# Proteome of microglia sorted from 15-month-old mouse brain after sham surgery (1 to 225 of 6309)

Microglia, the brain's resident immune cells, were isolated by fluorescence-activated cell sorting as CD11b-positive, CD45-intermediate cells from the hemisphere on the operated side of middle-aged male C57BL/6 mice. The mice had a sham operation, a midline scalp incision without craniectomy or cortical impact, as the control for a controlled cortical impact brain injury model. The brain was enzymatically dissociated, and myelin and red blood cells were removed before sorting.

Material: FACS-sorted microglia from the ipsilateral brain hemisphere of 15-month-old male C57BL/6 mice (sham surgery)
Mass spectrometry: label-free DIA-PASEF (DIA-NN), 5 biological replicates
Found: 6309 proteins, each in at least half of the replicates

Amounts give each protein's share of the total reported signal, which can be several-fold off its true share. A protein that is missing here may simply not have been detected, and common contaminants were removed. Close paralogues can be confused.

1. Histone H2B type 1-F/J/L (H2bc7/H2bc9/H2bc4/…) — 14000 ppm
2. Actin, cytoplasmic 1 (Actb) — 13000 ppm
3. Histone H1.2 (H1-2) — 12000 ppm
4. Histone H4 (H4c1) — 11000 ppm
5. Histone H1.4 (H1-4) — 11000 ppm
6. Cathepsin D (Ctsd) — 9000 ppm
7. Heterogeneous nuclear ribonucleoproteins A2/B1 (Hnrnpa2b1) — 6900 ppm
8. Histone H2A type 1-B (H2ac4/H2ac6/H2ac7/…) — 5900 ppm
9. Cofilin-1 (Cfl1) — 5700 ppm
10. Profilin-1 (Pfn1) — 5300 ppm
11. L-lactate dehydrogenase B chain (Ldhb) — 4800 ppm
12. ATP synthase F(1) complex catalytic subunit beta, mitochondrial (Atp5f1b) — 4800 ppm
13. Creatine kinase B-type (Ckb) — 4700 ppm
14. Peptidyl-prolyl cis-trans isomerase A (Ppia) — 4600 ppm
15. Palmitoyl-protein thioesterase 1 (Ppt1) — 4500 ppm
16. Tubulin alpha-4A chain (Tuba4a) — 4400 ppm
17. Tubulin alpha-1C chain (Tuba1c) — 4400 ppm
18. Rho GDP-dissociation inhibitor 1 (Arhgdia) — 4300 ppm
19. Calreticulin (Calr) — 4200 ppm
20. Tubulin beta-5 chain (Tubb5) — 4100 ppm
21. Regulator of G-protein signaling 10 (Rgs10) — 4000 ppm
22. Beta-hexosaminidase subunit beta (Hexb) — 3700 ppm
23. 10 kDa heat shock protein, mitochondrial (Hspe1) — 3700 ppm
24. Endoplasmic reticulum chaperone BiP (Hspa5) — 3700 ppm
25. Ras-related protein Rab-15 (Rab15) — 3600 ppm
26. Acid ceramidase (Asah1) — 3600 ppm
27. 14-3-3 protein zeta/delta (Ywhaz) — 3500 ppm
28. Brain acid soluble protein 1 (Basp1) — 3500 ppm
29. Calmodulin-3 (Calm3) — 3400 ppm
30. Heat shock cognate 71 kDa protein (Hspa8) — 3400 ppm
31. Thymosin beta-4 (Tmsb4x) — 3300 ppm
32. Elongation factor 1-alpha 1 (Eef1a1) — 3300 ppm
33. 14-3-3 protein epsilon (Ywhae) — 3300 ppm
34. Glyceraldehyde-3-phosphate dehydrogenase (Gapdh) — 3200 ppm
35. EF-hand domain-containing protein D2 (Efhd2) — 3100 ppm
36. Endoplasmin (Hsp90b1) — 3100 ppm
37. Calnexin (Canx) — 3000 ppm
38. Peroxiredoxin-5, mitochondrial (Prdx5) — 3000 ppm
39. Heterogeneous nuclear ribonucleoprotein H2 (Hnrnph2) — 3000 ppm
40. Heterogeneous nuclear ribonucleoprotein A3 (Hnrnpa3) — 3000 ppm
41. Large ribosomal subunit protein P2 (Rplp2) — 2900 ppm
42. Guanine nucleotide-binding protein G(i) subunit alpha-2 (Gnai2) — 2700 ppm
43. Protein disulfide-isomerase A3 (Pdia3) — 2600 ppm
44. Superoxide dismutase [Cu-Zn] (Sod1) — 2400 ppm
45. Peroxiredoxin-1 (Prdx1) — 2400 ppm
46. Acidic leucine-rich nuclear phosphoprotein 32 family member A (Anp32a) — 2400 ppm
47. Ras-related protein Rab-1B (Rab1b) — 2400 ppm
48. Heterogeneous nuclear ribonucleoprotein D0 (Hnrnpd) — 2300 ppm
49. ATP synthase F(1) complex subunit alpha, mitochondrial (Atp5f1a) — 2300 ppm
50. Myelin basic protein (Mbp) — 2300 ppm
51. Heat shock protein HSP 90-beta (Hsp90ab1) — 2300 ppm
52. Enhancer of rudimentary homolog (Erh) — 2200 ppm
53. Non-selective voltage-gated ion channel VDAC2 (Vdac2) — 2200 ppm
54. RNA-binding motif protein, X chromosome (Rbmx) — 2200 ppm
55. Cystatin-C (Cst3) — 2100 ppm
56. Annexin A3 (Anxa3) — 2100 ppm
57. Histone H1.0 (H1-0) — 2100 ppm
58. Pyruvate kinase PKM (Pkm) — 2100 ppm
59. Small ribosomal subunit protein eS19 (Rps19) — 2000 ppm
60. Tripeptidyl-peptidase 1 (Tpp1) — 2000 ppm
61. Alpha-enolase (Eno1) — 2000 ppm
62. Ras-related protein Rab-11B (Rab11b) — 2000 ppm
63. Thioredoxin (Txn) — 2000 ppm
64. RNA-binding protein FUS (Fus) — 2000 ppm
65. Heterogeneous nuclear ribonucleoprotein K (Hnrnpk) — 2000 ppm
66. Heterogeneous nuclear ribonucleoprotein M (Hnrnpm) — 2000 ppm
67. Cytosolic non-specific dipeptidase (Cndp2) — 1900 ppm
68. Probable ATP-dependent RNA helicase DDX5 (Ddx5) — 1900 ppm
69. Dihydropyrimidinase-related protein 2 (Dpysl2) — 1900 ppm
70. Cytochrome c oxidase subunit 5B, mitochondrial (Cox5b) — 1900 ppm
71. Prosaposin (Psap) — 1900 ppm
72. Coronin-1A (Coro1a) — 1900 ppm
73. ADP-ribosylation factor 2 (Arf2) — 1900 ppm
74. Heterogeneous nuclear ribonucleoprotein A1 (Hnrnpa1) — 1900 ppm
75. Heterogeneous nuclear ribonucleoprotein L (Hnrnpl) — 1900 ppm
76. Transaldolase (Taldo1) — 1800 ppm
77. Splicing factor, proline- and glutamine-rich (Sfpq) — 1800 ppm
78. Heterogeneous nuclear ribonucleoprotein A/B (Hnrnpab) — 1800 ppm
79. Serine/arginine-rich splicing factor 6 (Srsf6) — 1800 ppm
80. Serine/arginine-rich splicing factor 3 (Srsf3) — 1800 ppm
81. Malate dehydrogenase, mitochondrial (Mdh2) — 1800 ppm
82. Myosin light polypeptide 6 (Myl6) — 1800 ppm
83. Small nuclear ribonucleoprotein Sm D3 (Snrpd3) — 1800 ppm
84. Coactosin-like protein (Cotl1) — 1700 ppm
85. Cathepsin Z (Ctsz) — 1700 ppm
86. 14-3-3 protein sigma (Sfn) — 1700 ppm
87. Mammalian ependymin-related protein 1 (Epdr1) — 1700 ppm
88. Beta-crystallin B1 (Crybb1) — 1600 ppm
89. Ras-related protein Rab-7a (Rab7a) — 1600 ppm
90. Plastin-2 (Lcp1) — 1600 ppm
91. Transformer-2 protein homolog beta (Tra2b) — 1600 ppm
92. Histone H3.3C (H3-5/H3-3a) — 1500 ppm
93. Ras-related protein Rap-1b (Rap1b) — 1500 ppm
94. Fructose-bisphosphate aldolase A (Aldoa) — 1500 ppm
95. Malate dehydrogenase, cytoplasmic (Mdh1) — 1500 ppm
96. Heterogeneous nuclear ribonucleoprotein U (Hnrnpu) — 1500 ppm
97. Serine/arginine-rich splicing factor 9 (Srsf9) — 1500 ppm
98. Tropomyosin alpha-3 chain (Tpm3) — 1500 ppm
99. Citrate synthase, mitochondrial (Cs) — 1500 ppm
100. Ras-related protein Rab-5C (Rab5c) — 1500 ppm
101. LIM and SH3 domain protein 1 (Lasp1) — 1500 ppm
102. Protein dpy-30 homolog (Dpy30) — 1500 ppm
103. Aconitate hydratase, mitochondrial (Aco2) — 1500 ppm
104. Myristoylated alanine-rich C-kinase substrate (Marcks) — 1500 ppm
105. GTP-binding nuclear protein Ran (Ran) — 1400 ppm
106. Nucleolin (Ncl) — 1400 ppm
107. Protein disulfide-isomerase (P4hb) — 1400 ppm
108. Proteasome activator complex subunit 1 (Psme1) — 1400 ppm
109. Heterogeneous nuclear ribonucleoproteins C1/C2 (Hnrnpc) — 1400 ppm
110. Cathepsin S (Ctss) — 1400 ppm
111. Serine/arginine-rich splicing factor 2 (Srsf2) — 1400 ppm
112. Cytochrome c oxidase subunit 5A, mitochondrial (Cox5a) — 1400 ppm
113. Moesin (Msn) — 1400 ppm
114. Lysosome-associated membrane glycoprotein 1 (Lamp1) — 1400 ppm
115. ATP synthase F(0) complex subunit 8 (Mtatp8) — 1400 ppm
116. Glutamate dehydrogenase 1, mitochondrial (Glud1) — 1400 ppm
117. Peptidyl-prolyl cis-trans isomerase FKBP2 (Fkbp2) — 1300 ppm
118. Transcription intermediary factor 1-beta (Trim28) — 1300 ppm
119. Cytochrome c oxidase subunit 7A2, mitochondrial (Cox7a2) — 1300 ppm
120. Histone H2A.V (H2az2) — 1300 ppm
121. Elongation factor 1-delta (Eef1d) — 1300 ppm
122. Myosin regulatory light chain 12B (Myl12b) — 1300 ppm
123. Ras-related C3 botulinum toxin substrate 1 (Rac1) — 1300 ppm
124. Tubulin beta-4A chain (Tubb4a) — 1300 ppm
125. Core histone macro-H2A.1 (Macroh2a1) — 1300 ppm
126. Lamin-B1 (Lmnb1) — 1300 ppm
127. 14-3-3 protein beta/alpha (Ywhab) — 1300 ppm
128. BTB/POZ domain-containing protein KCTD12 (Kctd12) — 1300 ppm
129. Prostaglandin G/H synthase 1 (Ptgs1) — 1300 ppm
130. ATP synthase peripheral stalk subunit F6, mitochondrial (Atp5pf) — 1300 ppm
131. Peroxiredoxin-2 (Prdx2) — 1300 ppm
132. Lysophosphatidylserine lipase ABHD12 (Abhd12) — 1300 ppm
133. Cytochrome b5 (Cyb5a) — 1200 ppm
134. Allograft inflammatory factor 1 (Aif1) — 1200 ppm
135. Triosephosphate isomerase (Tpi1) — 1200 ppm
136. Tyrosine-protein phosphatase non-receptor type 6 (Ptpn6) — 1200 ppm
137. ATP synthase peripheral stalk subunit d, mitochondrial (Atp5pd) — 1200 ppm
138. Adenylyl cyclase-associated protein 1 (Cap1) — 1200 ppm
139. RNA-binding protein EWS (Ewsr1) — 1200 ppm
140. Lamin-B2 (Lmnb2) — 1200 ppm
141. Small ribosomal subunit protein uS2 (Rpsa) — 1200 ppm
142. Serine/arginine-rich splicing factor 1 (Srsf1) — 1200 ppm
143. Polypyrimidine tract-binding protein 2 (Ptbp2) — 1200 ppm
144. Parathymosin (Ptms) — 1200 ppm
145. F-actin-capping protein subunit alpha-2 (Capza2) — 1200 ppm
146. 14-3-3 protein eta (Ywhah) — 1100 ppm
147. Sodium/potassium-transporting ATPase subunit alpha-2 (Atp1a2) — 1100 ppm
148. Serine/arginine-rich splicing factor 7 (Srsf7) — 1100 ppm
149. Myotrophin (Mtpn) — 1100 ppm
150. Endoplasmic reticulum resident protein 29 (Erp29) — 1100 ppm
151. Stress-70 protein, mitochondrial (Hspa9) — 1100 ppm
152. Guanine nucleotide-binding protein G(I)/G(S)/G(T) subunit beta-2 (Gnb2) — 1100 ppm
153. Cytochrome c oxidase subunit NDUFA4 (Ndufa4) — 1100 ppm
154. High mobility group protein B1 (Hmgb1) — 1100 ppm
155. Myc box-dependent-interacting protein 1 (Bin1) — 1100 ppm
156. Tumor protein D52 (Tpd52) — 1100 ppm
157. Macrophage migration inhibitory factor (Mif) — 1100 ppm
158. Spliceosome RNA helicase Ddx39b (Ddx39b) — 1100 ppm
159. Adenosine 5'-monophosphoramidase HINT1 (Hint1) — 1100 ppm
160. Bridging integrator 2 (Bin2) — 1100 ppm
161. Lamina-associated polypeptide 2, isoforms beta/delta/epsilon/gamma (Tmpo) — 1100 ppm
162. Polypyrimidine tract-binding protein 1 (Ptbp1) — 1100 ppm
163. Ectonucleoside triphosphate diphosphohydrolase 1 (Entpd1) — 1100 ppm
164. Heterogeneous nuclear ribonucleoprotein F (Hnrnpf) — 1100 ppm
165. Aldo-keto reductase family 1 member A1 (Akr1a1) — 1100 ppm
166. Lymphocyte-specific protein 1 (Lsp1) — 1100 ppm
167. THO complex subunit 4 (Alyref) — 1100 ppm
168. Phosphatidylethanolamine-binding protein 1 (Pebp1) — 1100 ppm
169. Rab GDP dissociation inhibitor beta (Gdi2) — 1100 ppm
170. Protein SET (Set) — 1000 ppm
171. Non-selective voltage-gated ion channel VDAC1 (Vdac1) — 1000 ppm
172. Acidic leucine-rich nuclear phosphoprotein 32 family member B (Anp32b) — 1000 ppm
173. Chloride intracellular channel protein 1 (Clic1) — 1000 ppm
174. DNA repair nuclease/redox regulator APEX1 (Apex1) — 1000 ppm
175. Histone H1.5 (H1-5) — 1000 ppm
176. ADP/ATP translocase 2 (Slc25a5) — 1000 ppm
177. Heterogeneous nuclear ribonucleoprotein A0 (Hnrnpa0) — 1000 ppm
178. Cytochrome c oxidase subunit 4 isoform 1, mitochondrial (Cox4i1) — 1000 ppm
179. High affinity immunoglobulin epsilon receptor subunit gamma (Fcer1g) — 1000 ppm
180. Integrin alpha-M (Itgam) — 1000 ppm
181. Thioredoxin-dependent peroxide reductase, mitochondrial (Prdx3) — 1000 ppm
182. F-actin-capping protein subunit beta (Capzb) — 990 ppm
183. Syntaxin-7 (Stx7) — 980 ppm
184. Dynein light chain 2, cytoplasmic (Dynll2) — 960 ppm
185. Protein disulfide-isomerase TMX3 (Tmx3) — 950 ppm
186. Activated RNA polymerase II transcriptional coactivator p15 (Sub1) — 940 ppm
187. Cytochrome c oxidase subunit 2 (Mtco2) — 940 ppm
188. CYFIP-related Rac1 interactor B (Cyrib) — 940 ppm
189. Clathrin light chain A (Clta) — 920 ppm
190. Glutathione S-transferase P 1 (Gstp1) — 910 ppm
191. Lysosome membrane protein 2 (Scarb2) — 910 ppm
192. Non-POU domain-containing octamer-binding protein (Nono) — 900 ppm
193. ATP synthase F(0) complex subunit e, mitochondrial (Atp5me) — 900 ppm
194. Barrier-to-autointegration factor (Banf1) — 900 ppm
195. Cytochrome b-c1 complex subunit 1, mitochondrial (Uqcrc1) — 890 ppm
196. Vesicle-associated membrane protein-associated protein A (Vapa) — 890 ppm
197. Nucleoside diphosphate kinase A (Nme1) — 890 ppm
198. Tubulin beta-2B chain (Tubb2b) — 890 ppm
199. Eukaryotic translation initiation factor 5A-1 (Eif5a) — 880 ppm
200. Ragulator complex protein LAMTOR1 (Lamtor1) — 880 ppm
201. SAP domain-containing ribonucleoprotein (Sarnp) — 870 ppm
202. 14-3-3 protein gamma (Ywhag) — 870 ppm
203. Protein disulfide-isomerase A6 (Pdia6) — 860 ppm
204. Acetyl-CoA acetyltransferase, mitochondrial (Acat1) — 860 ppm
205. Fascin (Fscn1) — 860 ppm
206. Macrosialin (Cd68) — 850 ppm
207. Heterogeneous nuclear ribonucleoprotein Q (Syncrip) — 850 ppm
208. Histone-binding protein RBBP4 (Rbbp4) — 850 ppm
209. Lambda-crystallin homolog (Cryl1) — 850 ppm
210. TAR DNA-binding protein 43 (Tardbp) — 850 ppm
211. Small ribosomal subunit protein uS11 (Rps14) — 850 ppm
212. Far upstream element-binding protein 2 (Khsrp) — 850 ppm
213. Hsc70-interacting protein (St13) — 850 ppm
214. Integrin beta-2 (Itgb2) — 840 ppm
215. Peptidyl-prolyl cis-trans isomerase B (Ppib) — 840 ppm
216. Annexin A5 (Anxa5) — 840 ppm
217. Destrin (Dstn) — 840 ppm
218. Lysosome-associated membrane glycoprotein 2 (Lamp2) — 840 ppm
219. 60 kDa heat shock protein, mitochondrial (Hspd1) — 820 ppm
220. Heterogeneous nuclear ribonucleoprotein U-like protein 1 (Hnrnpul1) — 820 ppm
221. Rho GDP-dissociation inhibitor 2 (Arhgdib) — 820 ppm
222. Heterogeneous nuclear ribonucleoprotein D-like (Hnrnpdl) — 810 ppm
223. Glia-derived nexin (Serpine2) — 810 ppm
224. Macrophage-capping protein (Capg) — 810 ppm
225. Protein mago nashi homolog (Magoh/Magohb) — 810 ppm

Besides histones and cytoskeletal proteins, lysosomal enzymes such as cathepsin D, beta-hexosaminidase B, acid ceramidase and palmitoyl-protein thioesterase 1 rank high, as expected for phagocytic microglia. Regulator of G-protein signalling 10, which is strongly expressed in microglia, is also near the top. Creatine kinase B, which is abundant in astrocytes and neurons, ranks above Rgs10, so some material from other brain cells may have been carried through the sort.